Title: Non-conjugatable ISG15 bait in Virotrap particles from interferon-α-treated human HEK293T cells

This Virotrap experiment uses ISG15 with its C-terminal diglycine replaced by dialanine, so the bait cannot be conjugated to other proteins and captures only non-covalent partners. The bait, fused to HIV-1 GAG, is packaged into virus-like particles budding from HEK293T cells treated with interferon-α, which induces ISG15 pathway components; particles are purified via FLAG-tagged VSV-G. Particles carrying E. coli dihydrofolate reductase (eDHFR) from equally treated cells serve as the control.

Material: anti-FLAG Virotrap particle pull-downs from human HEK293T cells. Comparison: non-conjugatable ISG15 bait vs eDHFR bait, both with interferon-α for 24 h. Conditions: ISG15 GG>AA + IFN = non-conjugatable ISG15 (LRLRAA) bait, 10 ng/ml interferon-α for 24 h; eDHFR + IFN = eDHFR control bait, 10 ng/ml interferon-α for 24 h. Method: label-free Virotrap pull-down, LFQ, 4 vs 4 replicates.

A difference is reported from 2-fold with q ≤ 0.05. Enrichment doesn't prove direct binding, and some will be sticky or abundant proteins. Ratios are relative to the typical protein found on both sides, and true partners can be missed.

Of 535 proteins tested, 76 were enriched.

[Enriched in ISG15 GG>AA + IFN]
E3 ubiquitin-protein ligase RNF213 (RNF213) [Q63HN8]: 410-fold, 4/4 agree; Nuclear protein localization protein 4 homolog (NPLOC4) [Q8TAT6]: 26-fold, 4/4 agree; NSFL1 cofactor p47 (NSFL1C) [Q9UNZ2]: 11-fold, 4/4 agree; Transitional endoplasmic reticulum ATPase (VCP) [P55072]: 10-fold, 4/4 agree; FAS-associated factor 1 (FAF1) [Q9UNN5]: 9.9-fold, 4/4 agree; Ubiquitin recognition factor in ER-associated degradation protein 1 (UFD1) [Q92890]: 8.3-fold, 4/4 agree; Heat shock protein beta-1 (HSPB1) [P04792]: 6.8-fold, 4/4 agree; Proteasome subunit alpha type-5 (PSMA5) [P28066]: 6.7-fold, 4/4 agree; Proteasome subunit beta type-4 (PSMB4) [P28070]: 6.5-fold, 4/4 agree; UBX domain-containing protein 1 (UBXN1) [Q04323]: 6.3-fold, 4/4 agree; Proteasome subunit alpha type-3 (PSMA3) [P25788]: 6-fold, 4/4 agree; Proteasome subunit beta type-7 (PSMB7) [Q99436]: 5.7-fold, 4/4 agree; UBX domain-containing protein 6 (UBXN6) [Q9BZV1]: 5.6-fold, 4/4 agree; Proteasome subunit alpha type-1 (PSMA1) [P25786]: 5.6-fold, 4/4 agree; Proteasome subunit beta type-5 (PSMB5) [P28074]: 5.3-fold, 4/4 agree; Proteasome subunit alpha type-6 (PSMA6) [P60900]: 5.2-fold, 4/4 agree; Myeloid leukemia factor 1 (MLF1) [P58340]: 5.1-fold, 4/4 agree; Proteasome subunit beta type-3 (PSMB3) [P49720]: 5.1-fold, 4/4 agree; DnaJ homolog subfamily B member 6 (DNAJB6) [O75190]: 5.1-fold, 4/4 agree; Proteasome subunit beta type-6 (PSMB6) [P28072]: 5-fold, 4/4 agree; Target of Myb1 membrane trafficking protein (TOM1) [O60784]: 4.9-fold, 4/4 agree.
Ubiquitin carboxyl-terminal hydrolase isozyme L5 (UCHL5) [Q9Y5K5]: 4.8-fold, 4/4 agree; UV excision repair protein RAD23 homolog A (RAD23A) [P54725]: 4.6-fold, 4/4 agree; Proteasome subunit alpha type-4 (PSMA4) [P25789]: 4.5-fold, 4/4 agree; Proteasome subunit beta type-1 (PSMB1) [P20618]: 4.4-fold, 4/4 agree; Proteasome subunit alpha type-2 (PSMA2) [P25787]: 4.2-fold, 4/4 agree; Probable E3 ubiquitin-protein ligase HERC3 (HERC3) [Q15034]: 4.2-fold, 4/4 agree; Proteasome subunit alpha type-7 (PSMA7) [O14818]: 4.2-fold, 4/4 agree; DnaJ homolog subfamily B member 1 (DNAJB1) [P25685]: 4.1-fold, 4/4 agree; Ubiquitin thioesterase OTU1 (YOD1) [Q5VVQ6]: 3.9-fold, 4/4 agree; Proteasome subunit beta type-2 (PSMB2) [P49721]: 3.8-fold, 4/4 agree; 26S proteasome non-ATPase regulatory subunit 8 (PSMD8) [P48556]: 3.7-fold, 4/4 agree; Calcyclin-binding protein (CACYBP) [Q9HB71]: 3.6-fold, 4/4 agree; Serine/threonine-protein kinase ULK3 (ULK3) [Q6PHR2]: 3.5-fold, 4/4 agree; UV excision repair protein RAD23 homolog B (RAD23B) [P54727]: 3.4-fold, 4/4 agree; 26S proteasome non-ATPase regulatory subunit 7 (PSMD7) [P51665]: 3.3-fold, 4/4 agree; Probable E3 ubiquitin-protein ligase HERC4 (HERC4) [Q5GLZ8]: 3.3-fold, 4/4 agree; 26S proteasome non-ATPase regulatory subunit 13 (PSMD13) [Q9UNM6]: 3.3-fold, 4/4 agree; MIT domain-containing protein 1 (MITD1) [Q8WV92]: 3.2-fold, 4/4 agree; 26S proteasome regulatory subunit 4 (PSMC1) [P62191]: 3-fold, 4/4 agree; Myeloid leukemia factor 2 (MLF2) [Q15773]: 3-fold, 4/4 agree; 26S proteasome non-ATPase regulatory subunit 2 (PSMD2) [Q13200]: 2.9-fold, 4/4 agree.
26S proteasome non-ATPase regulatory subunit 6 (PSMD6) [Q15008]: 2.9-fold, 4/4 agree; IST1 homolog (IST1) [P53990]: 2.8-fold, 4/4 agree; 26S proteasome regulatory subunit 10B (PSMC6) [P62333]: 2.8-fold, 4/4 agree; 26S proteasome non-ATPase regulatory subunit 11 (PSMD11) [O00231]: 2.8-fold, 4/4 agree; BAG family molecular chaperone regulator 2 (BAG2) [O95816]: 2.7-fold, 4/4 agree; 26S proteasome non-ATPase regulatory subunit 1 (PSMD1) [Q99460]: 2.7-fold, 4/4 agree; Calpain-7 (CAPN7) [Q9Y6W3]: 2.7-fold, 4/4 agree; Charged multivesicular body protein 5 (CHMP5) [Q9NZZ3]: 2.7-fold, 4/4 agree; DnaJ homolog subfamily C member 7 (DNAJC7) [Q99615]: 2.7-fold, 4/4 agree; 26S proteasome non-ATPase regulatory subunit 12 (PSMD12) [O00232]: 2.7-fold, 4/4 agree; 26S proteasome non-ATPase regulatory subunit 4 (PSMD4) [P55036]: 2.6-fold, 4/4 agree; 26S proteasome regulatory subunit 6B (PSMC4) [P43686]: 2.6-fold, 4/4 agree; 26S proteasome regulatory subunit 7 (PSMC2) [P35998]: 2.6-fold, 4/4 agree; 26S proteasome regulatory subunit 6A (PSMC3) [P17980]: 2.6-fold, 4/4 agree; Receptor-type tyrosine-protein phosphatase S (PTPRS) [Q13332]: 2.5-fold, 4/4 agree; 26S proteasome regulatory subunit 8 (PSMC5) [P62195]: 2.5-fold, 4/4 agree; 26S proteasome non-ATPase regulatory subunit 14 (PSMD14) [O00487]: 2.5-fold, 4/4 agree; 2',3'-cyclic-nucleotide 3'-phosphodiesterase (CNP) [P09543]: 2.3-fold, 4/4 agree; DnaJ homolog subfamily B member 4 (DNAJB4) [Q9UDY4]: 2.3-fold, 4/4 agree; BRO1 domain-containing protein BROX (BROX) [Q5VW32]: 2.2-fold, 4/4 agree; Charged multivesicular body protein 2a (CHMP2A) [O43633]: 2.2-fold, 4/4 agree.
Neurogenic locus notch homolog protein 2 (NOTCH2) [Q04721]: 2.2-fold, 4/4 agree; Transmembrane protein 178B (TMEM178B) [H3BS89]: 2.1-fold, 4/4 agree; Charged multivesicular body protein 1a (CHMP1A) [Q9HD42]: 2.1-fold, 4/4 agree.

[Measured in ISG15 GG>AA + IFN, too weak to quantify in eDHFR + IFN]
CUE domain-containing protein 1 (CUEDC1) [Q9NWM3]: 4/4 replicates; TRAF-type zinc finger domain-containing protein 1 (TRAFD1) [O14545]: 4/4 replicates; Cyclin-dependent kinase inhibitor 2A (CDKN2A) [P42771]: 4/4 replicates; DnaJ homolog subfamily B member 2 (DNAJB2) [P25686]: 4/4 replicates; Ubiquitin-conjugating enzyme E2 variant 3 (UEVLD) [Q8IX04]: 4/4 replicates; E3 ubiquitin-protein ligase RNF115 (RNF115) [Q9Y4L5]: 4/4 replicates; Heat shock protein 75 kDa, mitochondrial (TRAP1) [Q12931]: 4/4 replicates; Ubl carboxyl-terminal hydrolase 18 (USP18) [Q9UMW8]: 4/4 replicates; Thioredoxin-like protein 1 (TXNL1) [O43396]: 4/4 replicates; DnaJ homolog subfamily B member 5 (DNAJB5) [O75953]: 4/4 replicates.

The very large E3 ligase RNF213 is by far the most enriched protein, consistent with non-covalent recognition of ISG15. The VCP segregase with NPLOC4, UFD1, NSFL1C and FAF1, 20S proteasome subunits, HERC3 and HERC4, and the ISG15 protease USP18 are also prominent. Endogenous ISG15 is induced by interferon, so some partners may still bind via endogenous ISGylated proteins.